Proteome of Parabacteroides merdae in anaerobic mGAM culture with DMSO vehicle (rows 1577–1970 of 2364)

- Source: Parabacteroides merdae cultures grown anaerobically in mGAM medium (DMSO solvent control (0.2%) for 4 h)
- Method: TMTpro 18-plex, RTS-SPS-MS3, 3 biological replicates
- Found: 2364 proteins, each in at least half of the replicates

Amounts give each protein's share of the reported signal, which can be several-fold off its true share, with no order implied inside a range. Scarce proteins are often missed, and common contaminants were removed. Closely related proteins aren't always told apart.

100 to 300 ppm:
Gene name	Name
aldA	Lactaldehyde dehydrogenase
argC	N-acetyl-gamma-glutamyl-phosphate reductase
aroK	Shikimate kinase
bioC	Malonyl-[acyl-carrier protein] O-methyltransferase
coaD	Phosphopantetheine adenylyltransferase
coaE	Dephospho-CoA kinase
cobU	Adenosylcobinamide kinase
folP	Dihydropteroate synthase
hisH	Imidazole glycerol phosphate synthase subunit HisH
ispD	2-C-methyl-D-erythritol 4-phosphate cytidylyltransferase
lpxB	Lipid-A-disaccharide synthase
metA	Homoserine O-acetyltransferase
nadK	NAD kinase
nrdG	Anaerobic ribonucleoside-triphosphate reductase-activating protein
PARMER_00046	YhcG PDDEXK nuclease domain-containing protein
PARMER_00083	Clostripain family
PARMER_00114	tRNA-dihydrouridine synthase
PARMER_00128	WD40-like protein
PARMER_00137	Carbamoyltransferase
PARMER_00168	TonB-linked outer membrane protein, SusC/RagA family
PARMER_00215	Alpha-N-acetylglucosaminidase (NAGLU)
PARMER_00264	Kinase, PfkB family
PARMER_00273	Aminopeptidase
PARMER_00399	TonB-linked outer membrane protein, SusC/RagA family
PARMER_00443	Hydrolase, NUDIX family
PARMER_00445	TrkA N-terminal domain protein
PARMER_00468	Solute-binding protein family 3/N-terminal domain-containing protein
PARMER_00469	histidine kinase
PARMER_00474	GTP cyclohydrolase 1 type 2 homolog
PARMER_00567	Glycosyltransferase, family 11
PARMER_00570	Glycosyl transferase
PARMER_00582	Glycosyltransferase, group 2 family protein
PARMER_00585	Glycosyltransferase, group 2 family protein
PARMER_00629	PspC domain protein
PARMER_00830	SusD family protein
PARMER_00872	Glycosyl hydrolase, family 43
PARMER_01017	Efflux transporter, outer membrane factor lipoprotein, NodT family
PARMER_01059	Polysaccharide biosynthesis/export protein
PARMER_01136	TonB-linked outer membrane protein, SusC/RagA family
PARMER_01139	Putative alpha-1,2-mannosidase
PARMER_01181	NYN domain-containing protein
PARMER_01228	Sigma-54 interaction domain protein
PARMER_01275	Acetyltransferase, GNAT family
PARMER_01292	Cupin domain protein
PARMER_01297	Outer membrane protein beta-barrel domain-containing protein
PARMER_01302	Lipid A biosynthesis (KDO)2-(Lauroyl)-lipid IVA acyltransferase
PARMER_01324	Serine aminopeptidase S33 domain-containing protein
PARMER_01430	HDIG domain protein
PARMER_01472	histidine kinase
PARMER_01496	DUF3823 domain-containing protein
PARMER_01497	Glycosyl hydrolase, family 43
PARMER_01520	Peptidase, S54 family
PARMER_01607	START-like domain-containing protein
PARMER_01608	Permease, YjgP/YjgQ family
PARMER_01622	Sigma-54 interaction domain protein
PARMER_01649	6-bladed beta-propeller
PARMER_01653	DUF4933 domain-containing protein
PARMER_01659	Endonuclease/exonuclease/phosphatase family protein
PARMER_01664	Sigma factor regulatory protein, FecR/PupR family
PARMER_01717	Thioesterase family protein
PARMER_01775	ATPase/histidine kinase/DNA gyrase B/HSP90 domain protein
PARMER_01778	Putative pantothenate kinase
PARMER_01791	Putative AMP nucleosidase
PARMER_01792	Type I restriction enzyme R protein N-terminal domain-containing protein
PARMER_01837	Outer membrane protein beta-barrel domain-containing protein
PARMER_01852	Putative chloramphenicol O-acetyltransferase
PARMER_01879	Outer membrane efflux protein
PARMER_01921	Putative carbohydrate metabolism domain-containing protein
PARMER_01927	Citrate transporter
PARMER_01953	ATP-grasp domain protein
PARMER_01984	Endoribonuclease L-PSP
PARMER_02005	Efflux transporter, outer membrane factor lipoprotein, NodT family
PARMER_02043	Uncharacterized protein
PARMER_02057	DNA-binding helix-turn-helix protein
PARMER_02126	TIGR04076 family protein
PARMER_02147	DUF4469 domain-containing protein
PARMER_02211	DUF4934 domain-containing protein
PARMER_02302	DUF3943 domain-containing protein
PARMER_02316	Hydrolase, NUDIX family
PARMER_02331	Glycosyltransferase, group 2 family protein
PARMER_02399	Outer membrane protein beta-barrel domain-containing protein
PARMER_02412	ABC transporter, solute-binding protein
PARMER_02448	Glyoxalase family protein
PARMER_02516	Uncharacterized protein
PARMER_02522	Uncharacterized protein
PARMER_02526	Chloride transporter, ClC family
PARMER_02548	Glycosyltransferase, group 2 family protein
PARMER_02624	Chain length determinant protein
PARMER_02682	RNA methyltransferase, TrmH family
PARMER_02712	TonB-linked outer membrane protein, SusC/RagA family
PARMER_02714	Tat pathway signal sequence domain protein
PARMER_02745	serine O-acetyltransferase
PARMER_02757	Polysaccharide deacetylase
PARMER_02772	Peptidase, S41 family
PARMER_02781	Tat pathway signal sequence domain protein
PARMER_02832	Heptosyltransferase
PARMER_02840	Ribonuclease H
PARMER_02843	alanine dehydrogenase
PARMER_02867	Oxidoreductase, NAD-binding domain protein
PARMER_02969	HAD hydrolase, family IA, variant 3
PARMER_03011	Glycosyl hydrolase, family 88
PARMER_03031	UPF0246 protein PARMER_03031
PARMER_03040	Translocation/assembly module TamB
PARMER_03133	SusD-like N-terminal domain-containing protein
PARMER_03148	Peptidase, S8/S53 family
PARMER_03163	ATP-grasp domain-containing protein
PARMER_03215	Polysaccharide lyase family 8, super-sandwich domain protein
PARMER_03275	Transcriptional regulator, LuxR family
PARMER_03396	DUF4834 family protein
PARMER_03496	Anti-sigma factor antagonist
PARMER_03504	DUF4286 domain-containing protein
PARMER_03554	DUF2179 domain-containing protein
PARMER_03562	ABC transporter, ATP-binding protein
PARMER_03601	HipA-like C-terminal domain protein
PARMER_03627	Polyprenyl synthetase
PARMER_03653	TonB-linked outer membrane protein, SusC/RagA family
PARMER_03654	SusD family protein
PARMER_03727	Organic solvent tolerance-like N-terminal domain-containing protein
PARMER_03801	Acyl-ACP thioesterase
PARMER_03809	HMGL-like protein
PARMER_03834	Lipoprotein
PARMER_03857	Uncharacterized protein
PARMER_03859	DUF262 domain-containing protein
PARMER_03892	YbbR-like protein
PARMER_03901	Lipid kinase, YegS/Rv2252/BmrU family
PARMER_03932	Nucleotide sugar dehydrogenase
PARMER_03966	Holin-X, holin superfamily III
PARMER_03990	MerR HTH family regulatory protein
PARMER_03998	Nodulation efficiency protein D
PARMER_04041	Oxidoreductase, NAD-binding domain protein
PARMER_04062	Winged helix-turn-helix domain-containing protein
PARMER_04113	Biotin synthesis protein BioC
PARMER_04122	Glycosyl hydrolase family 2, sugar binding domain protein
PARMER_04208	BadF/BadG/BcrA/BcrD ATPase family protein
PARMER_04210	DUF4922 domain-containing protein
PARMER_04221	Tetratricopeptide repeat protein
PARMER_04405	Protein phosphatase 2C
PARMER_04410	(2Fe-2S) ferredoxin domain-containing protein
PARMER_04427	TrkA C-terminal domain protein
PARMER_04452	TonB-linked outer membrane protein, SusC/RagA family
pbuX	Xanthine permease
psd	Phosphatidylserine decarboxylase proenzyme
pth	Peptidyl-tRNA hydrolase
rfbD	dTDP-4-dehydrorhamnose reductase
rhaA	L-rhamnose isomerase
rpe	Ribulose-phosphate 3-epimerase
rplS	50S ribosomal protein L19
sulP	Sulfate permease
tilS	tRNA(Ile)-lysidine synthase
truA	tRNA pseudouridine synthase A
ung	Uracil-DNA glycosylase
xpt	Xanthine phosphoribosyltransferase

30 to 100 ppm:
Gene	Name
aspT	Aspartate-alanine antiporter
atpB	ATP synthase subunit a
cadA	Cadmium-exporting ATPase
cas4	CRISPR-associated exonuclease Cas4
cobC	Alpha-ribazole phosphatase
cobT	Nicotinate-nucleotide--dimethylbenzimidazole phosphoribosyltransferase
dnaA	Chromosomal replication initiator protein DnaA
dut	Deoxyuridine 5'-triphosphate nucleotidohydrolase
hisB	Histidine biosynthesis bifunctional protein HisB
ilvN	Acetolactate synthase small subunit
lipB	Octanoyltransferase
mrdA	Penicillin-binding protein 2
mreC	Cell shape-determining protein MreC
nqrE	Na(+)-translocating NADH-quinone reductase subunit E
panD	Aspartate 1-decarboxylase
PARMER_00034	HTH luxR-type domain-containing protein
PARMER_00040	RND transporter, HAE1/HME family, permease protein
PARMER_00048	Transcriptional regulator, AraC family
PARMER_00049	Oxidoreductase, short chain dehydrogenase/reductase family protein
PARMER_00050	Oxidoreductase, short chain dehydrogenase/reductase family protein
PARMER_00065	GSCFA family protein
PARMER_00080	Glycosyl hydrolase family 2, sugar binding domain protein
PARMER_00101	6-bladed beta-propeller
PARMER_00104	Transcriptional regulator, BlaI/MecI/CopY family
PARMER_00136	GDSL-like protein
PARMER_00156	WbqC-like protein
PARMER_00162	DUF3108 domain-containing protein
PARMER_00183	TonB-linked outer membrane protein, SusC/RagA family
PARMER_00190	SusD family protein
PARMER_00216	DUF4832 domain-containing protein
PARMER_00245	histidine kinase
PARMER_00281	Transcriptional regulator, AraC family
PARMER_00293	Arylsulfatase
PARMER_00333	Uncharacterized protein
PARMER_00418	CDP-alcohol phosphatidyltransferase
PARMER_00429	ATP-dependent DNA helicase, RecQ family
PARMER_00489	6-bladed beta-propeller
PARMER_00507	Putative pre-16S rRNA nuclease
PARMER_00517	Sigma factor regulatory protein, FecR/PupR family
PARMER_00520	Glutamine amidotransferase, class I
PARMER_00528	SusD family protein
PARMER_00534	TrkA C-terminal domain protein
PARMER_00539	AI-2E family transporter
PARMER_00571	WxcM-like protein
PARMER_00619	Response regulator receiver domain protein
PARMER_00710	Efflux ABC transporter, permease protein
PARMER_00716	WYL domain-containing protein
PARMER_00721	DNA-binding helix-turn-helix protein
PARMER_00849	Endonuclease/exonuclease/phosphatase family protein
PARMER_00860	PhoH family protein
PARMER_00862	Uncharacterized protein
PARMER_00871	Glycosyl hydrolase, family 43
PARMER_00903	Transporter, anaerobic C4-dicarboxylate uptake (Dcu) family
PARMER_00917	NET domain-containing protein
PARMER_00926	DUF4105 domain-containing protein
PARMER_00948	DUF4491 domain-containing protein
PARMER_00972	ADP-ribosylglycohydrolase
PARMER_00975	Uncharacterized protein
PARMER_01020	NADP oxidoreductase coenzyme F420-dependent
PARMER_01021	3-deoxy-D-manno-octulosonate 8-phosphate phosphatase, YrbI family
PARMER_01030	Mannosyltransferase
PARMER_01085	KilA-N domain-containing protein
PARMER_01220	Glycosyltransferase, WecB/TagA/CpsF family
PARMER_01329	Transcriptional regulator, AraC family
PARMER_01363	Outer membrane efflux protein
PARMER_01366	Efflux ABC transporter, permease protein
PARMER_01373	Hydrolase, NUDIX family
PARMER_01384	Uncharacterized protein
PARMER_01405	Hydrolase, TatD family
PARMER_01456	Rieske domain-containing protein
PARMER_01471	ABC transporter, ATP-binding protein
PARMER_01487	Glycosyl hydrolase family 2, sugar binding domain protein
PARMER_01495	SusD family protein
PARMER_01560	Glycosyl hydrolase family 16
PARMER_01598	Major fimbrial subunit protein N-terminal domain-containing protein
PARMER_01604	Response regulator receiver domain protein
PARMER_01619	TonB-dependent receptor
PARMER_01633	Transcriptional regulator, GntR family
PARMER_01658	DUF3575 domain-containing protein
PARMER_01662	DUF4249 domain-containing protein
PARMER_01744	Transporter, small conductance mechanosensitive ion channel MscS family protein
PARMER_01771	histidine kinase
PARMER_01785	Mg2+ transporter-C family protein
PARMER_01789	DNA-binding helix-turn-helix protein
PARMER_01803	Cation diffusion facilitator family transporter
PARMER_01813	Transporter, SSS family
PARMER_01840	histidine kinase
PARMER_01859	Uncharacterized protein
PARMER_01907	Alpha-L-rhamnosidase N-terminal domain protein
PARMER_01908	alpha-L-rhamnosidase
PARMER_01909	Bacterial alpha-L-rhamnosidase
PARMER_01919	Uncharacterized protein
PARMER_01932	histidine kinase
PARMER_01959	Glycosyltransferase, group 1 family protein
PARMER_01961	Glycosyltransferase, group 2 family protein
PARMER_01971	Uncharacterized protein
PARMER_01992	DUF5009 domain-containing protein
PARMER_02000	Creatinase
PARMER_02006	Core-binding (CB) domain-containing protein
PARMER_02013	DNA-binding helix-turn-helix protein
PARMER_02061	Toxin-antitoxin system, antitoxin component, HicB family
PARMER_02100	TMhelix containing protein
PARMER_02107	Transposase
PARMER_02112	DUF3644 domain-containing protein
PARMER_02124	Flavin reductase-like protein
PARMER_02127	Flavin reductase
PARMER_02161	DEAD/DEAH box helicase
PARMER_02170	DUF6493 domain-containing protein
PARMER_02190	Uncharacterized protein
PARMER_02231	Acetyltransferase, GNAT family
PARMER_02233	Transcription termination/antitermination factor NusG
PARMER_02265	Uncharacterized protein
PARMER_02268	histidine kinase
PARMER_02276	TIGR02453 family protein
PARMER_02279	IS66 family element, transposase
PARMER_02304	asparaginase
PARMER_02318	Transporter, major facilitator family protein
PARMER_02338	DUF368 domain-containing protein
PARMER_02359	DUF3795 domain-containing protein
PARMER_02382	DUF6377 domain-containing protein
PARMER_02401	histidine kinase
PARMER_02419	Outer membrane insertion signal domain protein
PARMER_02424	Glycine zipper family protein
PARMER_02475	asparaginase
PARMER_02487	Cof-like hydrolase
PARMER_02514	DUF4293 family protein
PARMER_02521	PD-(D/E)XK endonuclease-like domain-containing protein
PARMER_02525	Exopolysaccharide biosynthesis polyprenyl glycosylphosphotransferase
PARMER_02528	RND transporter, HAE1 family
PARMER_02530	Efflux transporter, outer membrane factor lipoprotein, NodT family
PARMER_02549	Acetyltransferase, GNAT family
PARMER_02561	Arylsulfatase
PARMER_02564	DUF418 domain-containing protein
PARMER_02582	Putative precorrin-2 C(20)-methyltransferase
PARMER_02629	UDP-N-acetylglucosamine 2-epimerase
PARMER_02667	Export membrane protein
PARMER_02674	Uncharacterized protein
PARMER_02715	Metallo-beta-lactamase domain-containing protein
PARMER_02728	DUF2179 domain-containing protein
PARMER_02766	Low molecular weight phosphotyrosine protein phosphatase
PARMER_02771	DUF3316 domain-containing protein
PARMER_02775	ABC transporter, ATP-binding protein
PARMER_02776	NAD dependent epimerase/dehydratase family protein
PARMER_02791	ABC transporter, ATP-binding protein
PARMER_02796	FAD dependent oxidoreductase
PARMER_02834	Protein kinase domain-containing protein
PARMER_02855	Transcriptional regulator, AraC family
PARMER_02863	Putative toxin-antitoxin system, antitoxin component
PARMER_02905	SusD family protein
PARMER_02930	CBS domain protein
PARMER_02962	Cyclic nucleotide-binding domain protein
PARMER_02965	ABC-2 type transporter
PARMER_02983	Sodium ion-translocating decarboxylase, beta subunit
PARMER_03005	TrkA C-terminal domain protein
PARMER_03009	Uncharacterized protein
PARMER_03015	histidine kinase
PARMER_03055	Corrinoid adenosyltransferase
PARMER_03089	Outer membrane protein beta-barrel domain-containing protein
PARMER_03094	Nucleotidyl transferase AbiEii/AbiGii toxin family protein
PARMER_03130	RNA polymerase sigma-70 factor
PARMER_03159	Uncharacterized protein
PARMER_03201	RND transporter, HAE1/HME family, permease protein
PARMER_03223	RNA polymerase sigma-70 factor
PARMER_03228	RNA methyltransferase, RsmD family
PARMER_03241	Metallo-beta-lactamase domain protein
PARMER_03242	Stress responsive A/B barrel domain protein
PARMER_03260	Uncharacterized protein
PARMER_03310	Transcriptional regulator, MerR family
PARMER_03329	Secretion system C-terminal sorting domain-containing protein
PARMER_03332	Putative cytochrome d ubiquinol oxidase, subunit II
PARMER_03354	Carbon starvation protein CstA
PARMER_03372	Efflux ABC transporter, permease protein
PARMER_03374	O-methyltransferase
PARMER_03383	Gram-positive signal peptide protein, YSIRK family
PARMER_03388	RNA polymerase sigma-70 factor
PARMER_03392	MmcQ/YjbR family DNA-binding protein
PARMER_03421	Sigma factor regulatory protein, FecR/PupR family
PARMER_03429	Putative FeS assembly SUF system protein
PARMER_03441	SusD family protein
PARMER_03468	Polysaccharide biosynthesis/export protein
PARMER_03510	Ser/Thr phosphatase family protein
PARMER_03530	Helix-turn-helix transcriptional regulator
PARMER_03548	Citrate transporter
PARMER_03582	Efflux transporter, outer membrane factor lipoprotein, NodT family
PARMER_03600	DNA-binding helix-turn-helix protein
PARMER_03612	Transporter gate domain protein
PARMER_03636	WD40-like protein
PARMER_03651	Tat pathway signal sequence domain protein
PARMER_03655	Glycosyl hydrolase family 2, sugar binding domain protein
PARMER_03682	Phosphate-selective porin O and P
PARMER_03700	Cell division protein FtsX
PARMER_03706	Uncharacterized protein
PARMER_03711	ABC transporter permease
PARMER_03827	Tat pathway signal sequence domain protein
PARMER_03829	Aminotransferase
PARMER_03853	Nitroreductase family protein
PARMER_03877	Lipocalin-like domain-containing protein
PARMER_03939	Bacterial transferase hexapeptide repeat protein
PARMER_03940	Glycosyltransferase, WecB/TagA/CpsF family
PARMER_03943	Chain length determinant protein
PARMER_03957	NlpC/P60 family protein
PARMER_03992	Phosphoglycerate mutase family protein
PARMER_03999	Divergent AAA domain protein
PARMER_04022	S4 domain protein
PARMER_04026	4Fe-4S binding domain protein
PARMER_04063	B3/4 domain protein
PARMER_04073	Positive regulator of sigma(E), RseC/MucC
PARMER_04098	WD40-like protein
PARMER_04126	Putative flagellar protein FliS
PARMER_04128	TonB-linked outer membrane protein, SusC/RagA family
PARMER_04136	RNA polymerase sigma-70 factor
PARMER_04144	Response regulator receiver domain protein
PARMER_04188	C4-dicarboxylate anaerobic carrier
PARMER_04227	Oxidoreductase, short chain dehydrogenase/reductase family protein
PARMER_04229	Pseudouridine synthase, RluA family
PARMER_04231	Peptidase M28 domain-containing protein
PARMER_04233	Acetyltransferase, GNAT family
PARMER_04287	Uncharacterized protein
PARMER_04349	Uncharacterized protein
PARMER_04351	Hydrolase, NUDIX family
PARMER_04353	SGNH hydrolase-type esterase domain-containing protein
PARMER_04356	TonB-linked outer membrane protein, SusC/RagA family
PARMER_04407	Outer membrane protein beta-barrel domain-containing protein
PARMER_04425	Arginase family protein
potA	Spermidine/putrescine import ATP-binding protein PotA
prmC	Release factor glutamine methyltransferase
recF	DNA replication and repair protein RecF
ribD	Riboflavin biosynthesis protein RibD
rnc	Ribonuclease 3
rnfE	Ion-translocating oxidoreductase complex subunit E
rnhB	Ribonuclease HII
sbcD	Nuclease SbcCD subunit D
smpB	SsrA-binding protein
tadA	tRNA-specific adenosine deaminase
tatC	Sec-independent protein translocase protein TatC
thiE	Thiamine-phosphate synthase
trmD	tRNA (guanine-N(1)-)-methyltransferase
trpD	Anthranilate phosphoribosyltransferase
uvrC	UvrABC system protein C
xerC	Tyrosine recombinase XerC
xseA	Exodeoxyribonuclease 7 large subunit
yeaZ	N(6)-L-threonylcarbamoyladenine synthase